## PA14_01150 – DUF1795 domain-containing protein, Pseudomonas aeruginosa [A0A0H2ZJ35]

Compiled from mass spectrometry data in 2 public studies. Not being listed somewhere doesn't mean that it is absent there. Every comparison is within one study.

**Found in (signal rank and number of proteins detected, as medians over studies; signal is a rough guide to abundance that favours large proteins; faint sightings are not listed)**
- cultured cells [rank 2800 of 4400 (1 study)]

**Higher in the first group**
- nutrient-replete growth vs 48 h nitrogen starvation, in Pseudomonas aeruginosa UCBPP-PA14 cells in MOPS minimal medium: 1.6-fold (n=4)

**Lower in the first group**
- 10 h vs 1 h of growth, in Pseudomonas aeruginosa PA14 liquid cultures: 2-fold (n=4)